TG 24:1_18:2_18:2

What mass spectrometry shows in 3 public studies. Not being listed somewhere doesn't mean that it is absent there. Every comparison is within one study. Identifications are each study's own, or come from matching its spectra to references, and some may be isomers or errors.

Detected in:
adrenal gland (Mus musculus); 1 study
brown adipose tissue (Mus musculus); 1 study
kidney (Mus musculus); 1 study
small intestine (Mus musculus); 1 study
white adipose tissue (Mus musculus); 1 study
liver (Mus musculus); 1 study
adipose tissue (Mus musculus); 1 study

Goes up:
liver of chow-fed mice; hepatocyte-specific Fitm2 knockout vs floxed control: 1.9× (n=5)